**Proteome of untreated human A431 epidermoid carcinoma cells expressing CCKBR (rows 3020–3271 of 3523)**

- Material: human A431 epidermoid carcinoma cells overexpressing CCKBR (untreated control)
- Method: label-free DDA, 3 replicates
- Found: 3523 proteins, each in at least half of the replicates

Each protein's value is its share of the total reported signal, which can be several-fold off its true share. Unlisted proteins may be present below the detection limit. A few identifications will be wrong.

- MFN2 Mitofusin-2 — 8.4 ppm
- TIA1 Cytotoxic granule associated RNA binding protein TIA1 — 8.3 ppm
- SERPINE1 Plasminogen activator inhibitor 1 — 8.3 ppm
- LIPA Lysosomal acid lipase/cholesteryl ester hydrolase — 8.3 ppm
- ACY1 Aminoacylase-1 — 8.3 ppm
- TM9SF4 Transmembrane 9 superfamily member 4 — 8.3 ppm
- OSBPL9 Oxysterol-binding protein-related protein 9 — 8.3 ppm
- EYA3 Protein phosphatase EYA3 — 8.3 ppm
- ARAF Serine/threonine-protein kinase A-Raf — 8.3 ppm
- BAG5 BAG family molecular chaperone regulator 5 — 8.3 ppm
- MSH3 DNA mismatch repair protein Msh3 — 8.3 ppm
- BCL2L13 Bcl-2-like protein 13 — 8.2 ppm
- SIPA1L1 Signal-induced proliferation-associated 1-like protein 1 — 8.2 ppm
- EPN2 Epsin-2 — 8.2 ppm
- CLASP2 CLIP-associating protein 2 — 8.2 ppm
- HMG20A High mobility group protein 20A — 8.2 ppm
- CSNK1D/CSNK1E Casein kinase I isoform delta — 8.2 ppm
- CRYZL1 Quinone oxidoreductase-like protein 1 — 8.2 ppm
- SKA3 Spindle and kinetochore-associated protein 3 — 8.2 ppm
- DHX30 ATP-dependent RNA helicase DHX30 — 8.1 ppm
- BABAM1 BRISC and BRCA1-A complex member 1 — 8.1 ppm, found in 2 of 3
- SPTBN2 Spectrin beta chain, non-erythrocytic 2 — 8.1 ppm
- MYLK Myosin light chain kinase, smooth muscle — 8.1 ppm, found in 2 of 3
- TMEM70 Transmembrane protein 70, mitochondrial — 8.1 ppm, found in 2 of 3
- UEVLD Ubiquitin-conjugating enzyme E2 variant 3 — 8.1 ppm
- XAB2 Pre-mRNA-splicing factor SYF1 — 8.1 ppm
- IPO8 Importin-8 — 8.1 ppm
- ANKRD2 Ankyrin repeat domain-containing protein 2 — 8.1 ppm
- EMC7 Endoplasmic reticulum membrane protein complex subunit 7 — 8 ppm, found in 2 of 3
- SHPK Sedoheptulokinase — 8 ppm
- MRPL43 Large ribosomal subunit protein mL43 — 8 ppm, found in 2 of 3
- TNRC6B Trinucleotide repeat-containing gene 6B protein — 8 ppm
- SDSL Serine dehydratase-like — 8 ppm
- MTMR1 Phosphatidylinositol-3-phosphate phosphatase MTMR1 — 8 ppm
- LBR Delta(14)-sterol reductase LBR — 8 ppm
- POLR1A DNA-directed RNA polymerase I subunit RPA1 — 8 ppm
- TRMT61A tRNA (adenine(58)-N(1))-methyltransferase catalytic subunit TRMT61A — 8 ppm
- RBM7 RNA-binding protein 7 — 8 ppm, found in 2 of 3
- AFG2B ATPase family gene 2 protein homolog B — 8 ppm
- COMMD1 COMM domain-containing protein 1 — 8 ppm
- ZNF579 Zinc finger protein 579 — 8 ppm
- SNX4 Sorting nexin-4 — 8 ppm
- GALK2 N-acetylgalactosamine kinase — 8 ppm
- LUC7L Putative RNA-binding protein Luc7-like 1 — 7.9 ppm, found in 2 of 3
- DNAJC17 DnaJ homolog subfamily C member 17 — 7.9 ppm
- CENPB Major centromere autoantigen B — 7.9 ppm
- ZC3H13 Zinc finger CCCH domain-containing protein 13 — 7.9 ppm
- GATB Glutamyl-tRNA(Gln) amidotransferase subunit B, mitochondrial — 7.9 ppm
- TAF7 Transcription initiation factor TFIID subunit 7 — 7.9 ppm
- GNAQ Guanine nucleotide-binding protein G(q) subunit alpha — 7.9 ppm
- HAUS8 HAUS augmin-like complex subunit 8 — 7.9 ppm
- ZC3HC1 Zinc finger C3HC-type protein 1 — 7.9 ppm
- MDN1 Midasin — 7.9 ppm
- CTPS2 CTP synthase 2 — 7.9 ppm, found in 2 of 3
- PCGF6 Polycomb group RING finger protein 6 — 7.8 ppm
- CAMK2D Calcium/calmodulin-dependent protein kinase type II subunit delta — 7.8 ppm
- KAT7 Histone acetyltransferase KAT7 — 7.8 ppm
- RPAP1 RNA polymerase II-associated protein 1 — 7.8 ppm
- LRRC20 Leucine-rich repeat-containing protein 20 — 7.8 ppm
- GPALPP1 GPALPP motifs-containing protein 1 — 7.8 ppm
- AKT1S1 Proline-rich AKT1 substrate 1 — 7.8 ppm
- KIF1C Kinesin-like protein KIF1C — 7.8 ppm
- PRCC Proline-rich protein PRCC — 7.8 ppm
- OVCA2 Esterase OVCA2 — 7.7 ppm
- COMMD2 COMM domain-containing protein 2 — 7.7 ppm
- ANKZF1 tRNA endonuclease ANKZF1 — 7.7 ppm
- DPM1 Dolichol-phosphate mannosyltransferase subunit 1 — 7.7 ppm
- TOX4/TOX3 TOX high mobility group box family member 4 — 7.7 ppm
- EHBP1L1 EH domain-binding protein 1-like protein 1 — 7.7 ppm, found in 2 of 3
- ILVBL 2-hydroxyacyl-CoA lyase 2 — 7.7 ppm
- CREBBP/EP300 CREB-binding protein — 7.7 ppm
- GTF3C1 General transcription factor 3C polypeptide 1 — 7.7 ppm
- ANKMY2 Ankyrin repeat and MYND domain-containing protein 2 — 7.6 ppm
- GLB1 Beta-galactosidase — 7.6 ppm
- TAF2 Transcription initiation factor TFIID subunit 2 — 7.6 ppm, found in 2 of 3
- NOP9 Nucleolar protein 9 — 7.6 ppm
- PLBD2 Putative phospholipase B-like 2 — 7.6 ppm
- RDH13 Retinol dehydrogenase 13 — 7.6 ppm
- TRAF2 TNF receptor-associated factor 2 — 7.6 ppm
- ARAP1 Arf-GAP with Rho-GAP domain, ANK repeat and PH domain-containing protein 1 — 7.6 ppm
- CHMP4C Charged multivesicular body protein 4c — 7.5 ppm
- STAM2 Signal transducing adapter molecule 2 — 7.5 ppm
- STT3B Dolichyl-diphosphooligosaccharide--protein glycosyltransferase subunit STT3B — 7.5 ppm
- RNF213 E3 ubiquitin-protein ligase RNF213 — 7.5 ppm
- PDCD2L Programmed cell death protein 2-like — 7.5 ppm, found in 2 of 3
- VPS26C Vacuolar protein sorting-associated protein 26C — 7.5 ppm
- CDC23 Cell division cycle protein 23 homolog — 7.5 ppm, found in 2 of 3
- CACUL1 CDK2-associated and cullin domain-containing protein 1 — 7.5 ppm
- DCP1A mRNA-decapping enzyme 1A — 7.4 ppm
- GFM2 Ribosome-releasing factor 2, mitochondrial — 7.4 ppm
- FAM114A2 Protein FAM114A2 — 7.4 ppm
- ARID1A AT-rich interactive domain-containing protein 1A — 7.4 ppm
- ERCC6L DNA excision repair protein ERCC-6-like — 7.4 ppm
- MYC Myc proto-oncogene protein — 7.4 ppm, found in 2 of 3
- SOX15 Transcription factor SOX-15 — 7.4 ppm
- SPECC1 Cytospin-B — 7.3 ppm
- EXOC4 Exocyst complex component 4 — 7.3 ppm
- WIPF2 WAS/WASL-interacting protein family member 2 — 7.3 ppm
- CCNL1 Cyclin-L1 — 7.3 ppm
- MTIF2 Translation initiation factor IF-2, mitochondrial — 7.3 ppm
- PTER N-acetyltaurine hydrolase — 7.2 ppm
- PEX5 Peroxisomal targeting signal 1 receptor — 7.2 ppm
- CDCA5 Sororin — 7.2 ppm
- PDPK1/PDPK2P 3-phosphoinositide-dependent protein kinase 1 — 7.2 ppm
- PPIC Peptidyl-prolyl cis-trans isomerase C — 7.2 ppm
- COQ5 2-methoxy-6-polyprenyl-1,4-benzoquinol methylase, mitochondrial — 7.1 ppm, found in 2 of 3
- TRMT13 tRNA:m(4)X modification enzyme TRM13 homolog — 7.1 ppm
- COG4 Conserved oligomeric Golgi complex subunit 4 — 7.1 ppm
- PCYT2 Ethanolamine-phosphate cytidylyltransferase — 7.1 ppm
- THYN1 Thymocyte nuclear protein 1 — 7.1 ppm
- ADD2 Beta-adducin — 7.1 ppm
- DST Dystonin — 7 ppm, found in 2 of 3
- NUP205 Nuclear pore complex protein Nup205 — 7 ppm
- ZWILCH Protein zwilch homolog — 7 ppm
- VIPAS39 Spermatogenesis-defective protein 39 homolog — 7 ppm
- SIRT5 NAD-dependent protein deacylase sirtuin-5, mitochondrial — 6.9 ppm, found in 2 of 3
- MED27 Mediator of RNA polymerase II transcription subunit 27 — 6.9 ppm
- CD82 CD82 antigen — 6.9 ppm
- ACSL1 Long-chain-fatty-acid--CoA ligase 1 — 6.9 ppm
- ECD Protein ecdysoneless homolog — 6.9 ppm
- NSMCE2 E3 SUMO-protein ligase NSE2 — 6.8 ppm
- TARS2 Threonine--tRNA ligase, mitochondrial — 6.8 ppm
- SELENOF Selenoprotein F — 6.8 ppm
- MYADM Myeloid-associated differentiation marker — 6.8 ppm
- ATG7 Ubiquitin-like modifier-activating enzyme ATG7 — 6.8 ppm
- GALNT3 Polypeptide N-acetylgalactosaminyltransferase 3 — 6.8 ppm
- WRAP53 Telomerase Cajal body protein 1 — 6.7 ppm
- ATP2B4/ATP2B1 Plasma membrane calcium-transporting ATPase 4 — 6.7 ppm
- NSMCE3 Non-structural maintenance of chromosomes element 3 homolog — 6.7 ppm
- DDX55 ATP-dependent RNA helicase DDX55 — 6.7 ppm
- CNOT7 CCR4-NOT transcription complex subunit 7 — 6.6 ppm
- CFAP298 Cilia- and flagella-associated protein 298 — 6.6 ppm
- RACGAP1 Rac GTPase-activating protein 1 — 6.6 ppm
- FECH Ferrochelatase, mitochondrial — 6.6 ppm
- ZFP36L2 mRNA decay activator protein ZFP36L2 — 6.6 ppm
- TRIM16 Tripartite motif-containing protein 16 — 6.6 ppm
- TUBB2B/TUBB2A Tubulin beta-2B chain — 6.6 ppm, found in 2 of 3
- METTL15 12S rRNA N(4)-cytidine methyltransferase METTL15 — 6.5 ppm, found in 2 of 3
- GLDC Glycine dehydrogenase (decarboxylating), mitochondrial — 6.5 ppm
- KLHDC4 Kelch domain-containing protein 4 — 6.5 ppm
- WIZ Protein Wiz — 6.5 ppm
- SEC62 Translocation protein SEC62 — 6.5 ppm, found in 2 of 3
- C17orf75 Protein Njmu-R1 — 6.5 ppm
- CDKN2AIP CDKN2A-interacting protein — 6.5 ppm
- CDK5 Cyclin-dependent kinase 5 — 6.5 ppm
- MOB4 MOB-like protein phocein — 6.5 ppm
- DUSP23 Dual specificity protein phosphatase 23 — 6.5 ppm
- TBC1D9B TBC1 domain family member 9B — 6.4 ppm
- PRCP Lysosomal Pro-X carboxypeptidase — 6.4 ppm
- TFAP4 Transcription factor AP-4 — 6.4 ppm
- POLD3 DNA polymerase delta subunit 3 — 6.4 ppm
- ZFAND1 AN1-type zinc finger protein 1 — 6.4 ppm, found in 2 of 3
- ARHGAP17 Rho GTPase-activating protein 17 — 6.4 ppm
- RB1 Retinoblastoma-associated protein — 6.4 ppm, found in 2 of 3
- DENND10/DENND10P1 DENN domain-containing protein 10 — 6.3 ppm
- ORC3 Origin recognition complex subunit 3 — 6.3 ppm
- AGK Acylglycerol kinase, mitochondrial — 6.3 ppm
- HMGA2 High mobility group protein HMGI-C — 6.3 ppm, found in 2 of 3
- CCDC93 Coiled-coil domain-containing protein 93 — 6.3 ppm
- ALDH5A1 Succinate-semialdehyde dehydrogenase, mitochondrial — 6.3 ppm
- ARL6IP5 PRA1 family protein 3 — 6.3 ppm
- FHL3 Four and a half LIM domains protein 3 — 6.3 ppm, found in 2 of 3
- EIF4ENIF1 Eukaryotic translation initiation factor 4E transporter — 6.3 ppm
- BCL2L1 Bcl-2-like protein 1 — 6.2 ppm
- ASH2L Set1/Ash2 histone methyltransferase complex subunit ASH2 — 6.2 ppm
- YJU2 Splicing factor YJU2 — 6.2 ppm
- VPS45 Vacuolar protein sorting-associated protein 45 — 6.2 ppm
- RIMOC1 RAB7A-interacting MON1-CCZ1 complex subunit 1 — 6.2 ppm
- DDX51 ATP-dependent RNA helicase DDX51 — 6.2 ppm
- GIT2 ARF GTPase-activating protein GIT2 — 6.2 ppm
- SRFBP1 Serum response factor-binding protein 1 — 6.2 ppm, found in 2 of 3
- Q6ZSR9 Uncharacterized protein FLJ45252 — 6.1 ppm
- SUGP2 SURP and G-patch domain-containing protein 2 — 6.1 ppm
- ARMC8 Armadillo repeat-containing protein 8 — 6.1 ppm
- HAUS6 HAUS augmin-like complex subunit 6 — 6.1 ppm
- ACOT13 Acyl-coenzyme A thioesterase 13 — 6.1 ppm, found in 2 of 3
- HDHD2 Haloacid dehalogenase-like hydrolase domain-containing protein 2 — 6 ppm
- TOR1AIP2 Torsin-1A-interacting protein 2 — 6 ppm
- SLC35B2 Adenosine 3'-phospho 5'-phosphosulfate transporter 1 — 6 ppm, found in 2 of 3
- CYTH3/CYTH1/CYTH2 Cytohesin-3 — 6 ppm, found in 2 of 3
- ATPAF1 ATP synthase mitochondrial F1 complex assembly factor 1 — 6 ppm
- PARP14 Protein mono-ADP-ribosyltransferase PARP14 — 6 ppm
- DYNLT3 Dynein light chain Tctex-type 3 — 6 ppm
- UPF3B Regulator of nonsense transcripts 3B — 6 ppm
- IL1A Interleukin-1 alpha — 5.9 ppm, found in 2 of 3
- NIPBL Nipped-B-like protein — 5.9 ppm
- MVB12A Multivesicular body subunit 12A — 5.9 ppm, found in 2 of 3
- BPNT2 Golgi-resident adenosine 3',5'-bisphosphate 3'-phosphatase — 5.9 ppm, found in 2 of 3
- PRKAB1 5'-AMP-activated protein kinase subunit beta-1 — 5.9 ppm
- UBE2Q1/UBE2Q2 Ubiquitin-conjugating enzyme E2 Q1 — 5.9 ppm
- NFKB2 Nuclear factor NF-kappa-B p100 subunit — 5.9 ppm
- NUDT15 Nucleotide triphosphate diphosphatase NUDT15 — 5.8 ppm
- DUS2 tRNA-dihydrouridine(20) synthase [NAD(P)+]-like — 5.8 ppm
- EXD2 Exonuclease 3'-5' domain-containing protein 2 — 5.8 ppm
- F11R Junctional adhesion molecule A — 5.8 ppm, found in 2 of 3
- ACAP2 Arf-GAP with coiled-coil, ANK repeat and PH domain-containing protein 2 — 5.8 ppm
- FOCAD Focadhesin — 5.8 ppm
- NCDN Neurochondrin — 5.7 ppm
- MAFF/MAFK/MAFG Transcription factor MafF — 5.7 ppm
- MED10 Mediator of RNA polymerase II transcription subunit 10 — 5.7 ppm
- MED1 Mediator of RNA polymerase II transcription subunit 1 — 5.6 ppm
- FPGS Folylpolyglutamate synthase, mitochondrial — 5.6 ppm
- POLR2J3/POLR2J2/POLR2J DNA-directed RNA polymerase II subunit RPB11-b2 — 5.6 ppm, found in 2 of 3
- GRB7 Growth factor receptor-bound protein 7 — 5.6 ppm, found in 2 of 3
- PKP4 Plakophilin-4 — 5.6 ppm
- NTPCR Cancer-related nucleoside-triphosphatase — 5.6 ppm
- MNT Max-binding protein MNT — 5.6 ppm
- VPS37A Vacuolar protein sorting-associated protein 37A — 5.6 ppm
- ZNF318 Zinc finger protein 318 — 5.5 ppm, found in 2 of 3
- YME1L1 ATP-dependent zinc metalloprotease YME1L1 — 5.5 ppm, found in 2 of 3
- UPF2 Regulator of nonsense transcripts 2 — 5.5 ppm
- MED8 Mediator of RNA polymerase II transcription subunit 8 — 5.5 ppm
- GDAP2 Ganglioside-induced differentiation-associated protein 2 — 5.4 ppm
- GTPBP10 GTP-binding protein 10 — 5.4 ppm, found in 2 of 3
- FAM83D Protein FAM83D — 5.4 ppm
- TTC38 Tetratricopeptide repeat protein 38 — 5.4 ppm
- BBX HMG box transcription factor BBX — 5.3 ppm, found in 2 of 3
- RBM28 RNA-binding protein 28 — 5.3 ppm
- LPCAT1 Lysophosphatidylcholine acyltransferase 1 — 5.3 ppm
- EML3 Echinoderm microtubule-associated protein-like 3 — 5.3 ppm
- TFDP1 Transcription factor Dp-1 — 5.3 ppm
- ADPGK ADP-dependent glucokinase — 5.3 ppm
- STAT6 Signal transducer and activator of transcription 6 — 5.3 ppm
- POLR1F DNA-directed RNA polymerase I subunit RPA43 — 5.3 ppm, found in 2 of 3
- CEP55 Centrosomal protein of 55 kDa — 5.3 ppm
- SKIC3 Superkiller complex protein 3 — 5.2 ppm
- RRM2B Ribonucleoside-diphosphate reductase subunit M2 B — 5.2 ppm
- CWC27 Spliceosome-associated protein CWC27 homolog — 5.2 ppm
- GATC Glutamyl-tRNA(Gln) amidotransferase subunit C, mitochondrial — 5.2 ppm, found in 2 of 3
- TPRKB EKC/KEOPS complex subunit TPRKB — 5.2 ppm
- PHF14 PHD finger protein 14 — 5.2 ppm
- ANAPC16 Anaphase-promoting complex subunit 16 — 5.2 ppm
- TRMT11 tRNA (guanine(10)-N(2))-methyltransferase TRMT11 — 5.2 ppm
- KLF5 Krueppel-like factor 5 — 5.2 ppm
- IREB2 Iron-responsive element-binding protein 2 — 5.1 ppm
- NFYC Nuclear transcription factor Y subunit gamma — 5.1 ppm
- ARIH2 E3 ubiquitin-protein ligase ARIH2 — 5.1 ppm
- ELP1 Elongator complex protein 1 — 5.1 ppm
- ERGIC1 Endoplasmic reticulum-Golgi intermediate compartment protein 1 — 5.1 ppm, found in 2 of 3
- PIK3R4 Phosphoinositide 3-kinase regulatory subunit 4 — 5.1 ppm
- BAG4 BAG family molecular chaperone regulator 4 — 5.1 ppm
- STX5 Syntaxin-5 — 5 ppm
- EXOC3 Exocyst complex component 3 — 5 ppm
- CDCA2 Cell division cycle-associated protein 2 — 5 ppm
- MED21 Mediator of RNA polymerase II transcription subunit 21 — 5 ppm
- SMYD3 Histone-lysine N-methyltransferase SMYD3 — 5 ppm
- C8orf82 UPF0598 protein C8orf82 — 5 ppm
- GRPEL2 GrpE protein homolog 2, mitochondrial — 5 ppm, found in 2 of 3
- ARHGAP35 Rho GTPase-activating protein 35 — 5 ppm
- JUN Transcription factor Jun — 5 ppm, found in 2 of 3
- FLAD1 FAD synthase — 4.9 ppm
- GOLGA5 Golgin subfamily A member 5 — 4.9 ppm